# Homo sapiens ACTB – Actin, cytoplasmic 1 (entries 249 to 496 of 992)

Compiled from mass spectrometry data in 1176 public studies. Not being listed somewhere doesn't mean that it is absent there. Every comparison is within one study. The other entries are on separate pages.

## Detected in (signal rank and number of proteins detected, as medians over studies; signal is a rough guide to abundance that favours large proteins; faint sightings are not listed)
- RD cells (Homo sapiens with Enterovirus A71); #5 of 2600 (1 study)
- SupT1 cells; #5 of 2300 (1 study)
- blastocyst; #8 of 5800 (1 study)
- AC16 cells (Homo sapiens with Severe acute respiratory syndrome coronavirus 2); #7 of 4400 (1 study)
- Huh7 cells (Homo sapiens with Severe acute respiratory syndrome coronavirus 2); #7 of 4200 (1 study)
- MDA-MB-415 cells; #7 of 4000 (1 study)
- HFF-1 cells; #7 of 4000 (3 studies, 1 to 120)
- skin mast cells; #6 of 2900 (1 study)
- tubulointerstitium; #4 of 1300 (1 study)
- blood neutrophils; #7 of 3800 (7 studies, 2 to 200)
- PeTa cells; #7 of 3700 (1 study)
- HEK293 cells; #9 of 6000 (24 studies, middle half 4 to 20)
- SK-N-BE(2)-C cells; #8 of 4700 (1 study)
- imBMEP-A cells; #7 of 3500 (1 study)
- cerebral organoids; #10 of 6800 (3 studies, 2 to 1400)
- nasal epithelium ALI culture; #8 of 4300 (1 study)
- thyroid gland; #6 of 2800 (2 studies, 4 to 9)
- primary hepatocytes; #9 of 5400 (2 studies, 2 to 16)
- HEK293T cells; #9 of 5200 (25 studies, middle half 5 to 93)
- esophagus; #8 of 4100 (2 studies, 6 to 10)
- RKO cells; #10 of 6100 (4 studies, 2 to 280)
- A375 cells; #10 of 6100 (9 studies, middle half 5 to 41)
- adipose tissue mast cells; #7 of 3000 (1 study)
- Burkitt lymphoma tumor; #9 of 4900 (1 study)
- BxPC-3 cells; #7 of 2800 (4 studies, 1 to 9)
- breast tumor; #9 of 4600 (3 studies, 3 to 9)
- thoracic aorta; #11 of 6800 (1 study)
- thyroid; #6 of 1900 (3 studies, 5 to 66)
- embryoid bodies; #12 of 7200 (1 study)
- JJN-3 cells; #13 of 8400 (1 study)
- liver; #10 of 4500 (11 studies, middle half 6 to 390)
- LN-229 cells; #5 of 1100 (1 study)
- lung airway cells; #6 of 1500 (1 study)
- SNU-475 cells; #5 of 1000 (1 study)
- MSTO-211H spheroids; #3 of 360 (1 study)
- glomerulus; #6 of 1600 (6 studies, 1 to 680)
- substantia nigra; #9 of 3100 (2 studies, 4 to 14)
- U1 cells (Homo sapiens with Human immunodeficiency virus 1); #13 of 6400 (1 study)
- hepatocytes; #9 of 3000 (3 studies, 5 to 10)
- LNCaP cells; #10 of 3700 (4 studies, 1 to 67)
- sural nerve; #5 of 920 (1 study)
- infrarenal aorta; #8 of 2300 (1 study)
- mammary xenograft tumor (Homo sapiens with Mus musculus); #15 of 8100 (1 study)
- dermal interstitial fluid; #6 of 1300 (1 study)
- lung; #10 of 3200 (8 studies, middle half 4 to 70)
- skin tumor; #4 of 530 (1 study)
- foreskin fibroblasts; #15 of 7200 (1 study)
- exocrine pancreas parenchyma; #9 of 2500 (1 study)
- Caco-2 cells; #11 of 3600 (4 studies, 1 to 320)
- tonsil; #11 of 3600 (2 studies, 5 to 17)
- Caco-2 cells (Homo sapiens with Severe acute respiratory syndrome coronavirus 2); #13 of 4900 (3 studies, 1 to 14)
- C3A cells; #11 of 3400 (1 study)
- bone marrow plasma cells; #10 of 2800 (1 study)
- HK-2 cells; #13 of 4600 (2 studies, 1 to 25)
- carotid atherosclerotic plaque; #8 of 1600 (1 study)
- pancreatic stroma; #9 of 2000 (1 study)
- oocytes; #9 of 1900 (1 study)
- OSU-CLL cells; #6 of 840 (1 study)
- carotid artery; #4 of 370 (1 study)
- iPSC-derived cardiomyocytes; #17 of 6200 (5 studies, 1 to 84)
- colon submucosa/wall; #12 of 3000 (1 study)
- gingival fibroblasts (Homo sapiens with Human alphaherpesvirus 1); #16 of 5200 (1 study)
- umbilical artery; #5 of 500 (1 study)
- pancreas; #12 of 2600 (5 studies, 5 to 1200)
- colorectal tumor; #17 of 5100 (4 studies, 1 to 310)
- white matter; #9 of 1400 (5 studies, 2 to 1700)
- CD4+ T cells; #22 of 7700 (2 studies, 7 to 36)
- LM2 cells; #21 of 7400 (1 study)
- Hs 578T cells; #18 of 5600 (2 studies, 5 to 32)
- sonicate fluid; #11 of 1900 (2 studies, 10 to 12)
- bile; #12 of 2000 (2 studies, 8 to 15)
- glioblastoma; #21 of 6400 (3 studies, 3 to 1300)
- bone marrow reticulocytes; #11 of 1700 (1 study)
- liver spheroids; #16 of 3700 (2 studies, 2 to 31)
- cortical organoids; #19 of 4800 (3 studies, 2 to 270)
- mitral valve; #15 of 3000 (1 study)
- breast; #12 of 1900 (4 studies, 5 to 240)
- endothelial cells; #14 of 2700 (2 studies, 5 to 24)
- Huh7 cells; #25 of 7800 (6 studies, 1 to 390)
- iris; #15 of 2800 (1 study)
- SK-BR-3 cells; #23 of 5600 (3 studies, 18 to 100)
- H1975 cells; #17 of 3000 (1 study)
- skeletal muscle myotubes; #18 of 3300 (1 study)
- sperm; #20 of 4000 (7 studies, 2 to 2500)
- prostate; #16 of 2500 (3 studies, 4 to 1900)
- stem cell-derived cerebral organoids; #24 of 5600 (1 study)
- iPSC-derived midbrain dopaminergic neurons; #26 of 6800 (2 studies, 5 to 48)
- bronchoalveolar lavage fluid; #14 of 1800 (5 studies, 4 to 21)
- meningioma; #11 of 1100 (1 study)
- cerebellar cortex; #13 of 1500 (1 study)
- ovary; #20 of 3600 (2 studies, 9 to 32)
- myocardium; #27 of 6000 (1 study)
- NCI-H660 cells; #34 of 9500 (1 study)
- motor cortex; #20 of 3000 (1 study)
- myospheres; #18 of 2500 (1 study)
- kidney organoids; #23 of 3800 (2 studies, 7 to 39)
- reticulocytes; #13 of 1200 (1 study)
- saliva (microbial community with Homo sapiens); #13 of 1100 (1 study)
- bile duct; #12 of 880 (1 study)
- T-ALL cells; #35 of 7500 (1 study)
- cytotrophoblast progenitor cells; #22 of 2900 (1 study)
- BEAS-2B cells; #21 of 2500 (3 studies, 1 to 3300)
- internal thoracic artery endothelial cells; #23 of 3000 (1 study)
- BE(2)-C cells; #31 of 5400 (2 studies, 26 to 36)
- cerebral thrombus; #10 of 530 (1 study)
- platelet-rich fibrin; #6 of 180 (1 study)
- gingiva; #17 of 1400 (1 study)
- intestinal organoids; #16 of 1200 (2 studies, 6 to 25)
- fibroblasts; #38 of 6800 (3 studies, 3 to 330)
- A-498 cells; #40 of 7400 (1 study)
- cartilage chondrocytes; #26 of 3100 (1 study)
- skin; #17 of 1300 (10 studies, middle half 13 to 22)
- heart; #26 of 3100 (4 studies, 10 to 46)
- vertebral bone; #9 of 360 (1 study)
- adipose-derived stem cells; #27 of 3100 (1 study)
- 1BR3-hTERT cells; #44 of 7400 (1 study)
- glomeruli; #18 of 1200 (4 studies, 2 to 470)
- menstrual blood-derived mesenchymal stem cells; #19 of 1300 (1 study)
- mural thrombus; #23 of 1700 (1 study)
- adipocytes; #31 of 3000 (1 study)
- BT-474 cells; #43 of 5800 (4 studies, 1 to 100)
- RCC4 cells; #45 of 6300 (1 study)
- semen; #24 of 1800 (1 study)
- tear fluid; #32 of 3000 (5 studies, 12 to 76)
- pancreatic cancer cells; #44 of 5100 (2 studies, 1 to 87)
- mammary gland; #19 of 950 (1 study)
- SF188 cells; #33 of 2800 (1 study)
- peripheral blood leukemia cells; #47 of 5600 (2 studies, 1 to 93)
- bronchoalveolar lavage fluid (Homo sapiens with Severe acute respiratory syndrome coronavirus 2); #17 of 720 (1 study)
- red blood cells; #15 of 520 (6 studies, 5 to 19)
- MCF7-TR cells; #24 of 1300 (1 study)
- iPSC-derived neuronal cells; #61 of 7600 (1 study)
- seminal plasma; #20 of 780 (1 study)
- MDA-MB-231-LM2 cells; #55 of 5600 (1 study)
- muscle-tendon tissue; #41 of 3000 (1 study)
- exhaled breath condensate (Homo sapiens with Mycobacterium tuberculosis); #12 of 240 (1 study)
- synovial fibroblasts; #36 of 2200 (1 study)
- mesenchymal stem cells; #45 of 3300 (3 studies, 2 to 220)
- NCI-H929 cells; #72 of 8500 (1 study)
- cartilage; #20 of 620 (1 study)
- saliva; #18 of 500 (8 studies, middle half 12 to 22)
- HFFF-TERT fibroblasts (Homo sapiens with Human betaherpesvirus 5); #70 of 7000 (2 studies, 19 to 120)
- wound fluid; #24 of 750 (1 study)
- uterine fluid; #44 of 2400 (1 study)
- dermis; #38 of 1800 (2 studies, 13 to 64)
- H460 cells; #50 of 3000 (1 study)
- ovarian clear cell carcinoma cells; #72 of 6100 (1 study)
- SNU-C5 cells (Homo sapiens with Escherichia coli); #89 of 9100 (1 study)
- teratoma; #56 of 3400 (1 study)
- bone marrow mesenchymal progenitor cells; #60 of 3500 (1 study)
- urothelial tumor cells; #63 of 3700 (1 study)
- RPE1 cells; #56 of 2900 (5 studies, 2 to 340)
- H1944 cells; #54 of 2700 (1 study)
- blood; #28 of 710 (1 study)
- SNU-C5 cells; #95 of 8000 (1 study)
- Huh7 cells (Homo sapiens with Dengue virus); #46 of 1800 (1 study)
- jejunum; #14 of 160 (1 study)
- Huh7 cells (Homo sapiens with Zika virus); #47 of 1800 (1 study)
- pericytes; #90 of 6500 (1 study)
- pericytes (Homo sapiens with Severe acute respiratory syndrome coronavirus 2); #92 of 6500 (1 study)
- epidermis; #37 of 1000 (3 studies, 15 to 130)
- articular cartilage; #29 of 630 (3 studies, 23 to 71)
- neural retina; #33 of 810 (1 study)
- high-grade glioma; #69 of 3500 (2 studies, 32 to 110)
- pericytes (Homo sapiens with Human immunodeficiency virus 1 with Severe acute respiratory syndrome coronavirus 2); #95 of 6500 (1 study)
- iPSC-derived neural cells; #110 of 8300 (1 study)
- vertebral bone marrow; #35 of 760 (1 study)
- urothelial tumoroids; #81 of 3800 (1 study)
- HFFF-TERT fibroblasts (Homo sapiens with human cytomegalovirus); #100 of 5800 (1 study)
- interventricular septum; #100 of 5400 (1 study)
- HaCaT cells (Homo sapiens with Human alphaherpesvirus 1); #100 of 5800 (1 study)
- NB1 cells; #120 of 8300 (2 studies, 2 to 250)
- T47D cells; #84 of 3800 (5 studies, 2 to 130)
- cervical squamous cell carcinoma cells; #110 of 6300 (1 study)
- breast milk; #24 of 270 (2 studies, 20 to 28)
- cerebellum; #85 of 3400 (2 studies, 4 to 170)
- nasal mucosa; #74 of 2400 (2 studies, 4 to 140)
- BT-549 cells; #120 of 6100 (2 studies, 69 to 170)
- urothelial cells (Homo sapiens with BK polyomavirus); #140 of 7500 (1 study)
- follicular fluid; #52 of 980 (1 study)
- urothelial cells; #150 of 7500 (1 study)
- skeletal muscle; #78 of 2000 (10 studies, middle half 16 to 150)
- type 2 skeletal muscle fibers; #76 of 1900 (1 study)
- type 1 skeletal muscle fibers; #77 of 1900 (1 study)
- SeAx cells; #100 of 3500 (1 study)
- renal proximal tubular epithelial cells; #160 of 7500 (1 study)
- Huh7 cells (Homo sapiens with Poliovirus); #76 of 1800 (1 study)
- OCI cells; #100 of 2900 (1 study)
- renal proximal tubular epithelial cells (Homo sapiens with BK polyomavirus); #170 of 7500 (1 study)
- paraganglioma; #120 of 3500 (1 study)
- dental plaque (microbial community with Homo sapiens); #100 of 2500 (1 study)
- dorsolateral prefrontal cortex; #110 of 2800 (1 study)
- duodenal organoid cells; #10 of 23 (1 study)
- circulating osteoprogenitor cells; #110 of 2900 (1 study)
- pancreatic islets; #150 of 4700 (1 study)
- cardiac fibroblasts; #110 of 2400 (1 study)
- SK-HEP-1 cells; #130 of 3600 (1 study)
- MUTZ-3 cells; #140 of 4200 (1 study)
- palmar fascia; #28 of 160 (1 study)
- skeletal muscle fibers; #97 of 1700 (4 studies, 69 to 310)
- exhaled breath condensate; #40 of 270 (1 study)
- colorectal cancer organoids; #170 of 4600 (2 studies, 1 to 330)
- mesangial cells; #210 of 6800 (1 study)
- HAP1 cells; #210 of 6700 (4 studies, 3 to 4300)
- urine; #83 of 900 (9 studies, middle half 78 to 89)
- articular cartilage middle zone; #29 of 110 (1 study)
- cerebrospinal fluid (Homo sapiens with Streptococcus pneumoniae); #36 of 160 (1 study)
- SUM159PT cells; #220 of 5400 (2 studies, 54 to 400)
- pancreatic tumor; #240 of 5700 (2 studies, 2 to 480)
- skin fibroblasts; #230 of 4900 (4 studies, 17 to 370)
- articular cartilage superficial zone; #36 of 120 (1 study)
- synovial fluid; #52 of 250 (2 studies, 41 to 64)
- skin organoid epidermis; #280 of 7100 (1 study)
- hair shaft; #71 of 440 (1 study)
- tumor interstitial fluid; #160 of 2200 (1 study)
- medulla-derived Silk-Ovarioids; #83 of 580 (1 study)
- lymph node perfusate; #140 of 1500 (1 study)
- stratum corneum; #40 of 120 (1 study)
- vitreous humor; #86 of 560 (3 studies, 17 to 130)
- skin epidermis; #56 of 240 (1 study)
- fibroblasts (Homo sapiens with human cytomegalovirus); #300 of 6600 (1 study)
- intervertebral disc; #39 of 110 (1 study)
- AMO-1 cells; #240 of 3900 (2 studies, 12 to 470)
- articular cartilage deep zone; #38 of 99 (1 study)
- kidney perfusate; #68 of 310 (1 study)
- cortex-derived Silk-Ovarioids; #93 of 580 (1 study)
- coronary artery; #120 of 880 (1 study)
- mammary epithelial and breast cancer cell lines; #270 of 4300 (1 study)
- retinal pigment epithelium; #360 of 7100 (1 study)
- annulus fibrosus; #44 of 100 (1 study)
- MCF7 and T47D cells; #390 of 7400 (1 study)
- spleen; #260 of 3200 (1 study)
- AC16 cells; #370 of 6500 (2 studies, 240 to 500)
- SCC13 cells; #310 of 4400 (1 study)
- adrenal medulla; #230 of 2400 (1 study)
- SK-MEL-28 cells; #410 of 7000 (2 studies, 10 to 800)
- lung tumor; #380 of 5700 (4 studies, 2 to 3900)
- blood plasma (Homo sapiens with Severe acute respiratory syndrome coronavirus 2); #89 of 290 (1 study)
- 92-1 cells; #290 of 2900 (1 study)
- cerebrospinal fluid; #130 of 620 (10 studies, middle half 120 to 180)
- WPMY-1 cells; #300 of 3100 (1 study)
- diffuse intrinsic pontine glioma cells; #290 of 2600 (1 study)
- fibroblasts (Homo sapiens with Human betaherpesvirus 5); #480 of 6900 (1 study)
- aqueous humor; #170 of 780 (5 studies, 61 to 370)
- ascending colon; #290 of 2300 (1 study)
- HT-1080 cells; #450 of 5000 (3 studies, 3 to 1600)
- blood plasma; #120 of 340 (34 studies, middle half 92 to 160)
- feces; #170 of 610 (1 study)